Zea mays ACT domain-containing protein ACR (LOC100276033)

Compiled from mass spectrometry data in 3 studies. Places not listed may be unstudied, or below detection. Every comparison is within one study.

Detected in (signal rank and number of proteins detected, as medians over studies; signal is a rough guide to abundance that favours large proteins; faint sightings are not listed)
• leaf  rank 620 of 1500 (3 studies, 390 to 750)

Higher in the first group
• leaves of popcorn inbred line L80 (low nitrogen use efficiency) at V6 stage; low nitrogen (10% N) vs high nitrogen (100% N): 1.6-fold (n=3)

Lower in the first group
• leaves of popcorn maize seedlings of the osmotic-tolerant inbred line 1824-2; PEG osmotic stress vs control in tolerant line: 2.1-fold (n=3)
• leaves of popcorn maize seedlings of the osmotic-sensitive inbred line 1877-3; PEG osmotic stress vs control in sensitive line: 6-fold (n=3)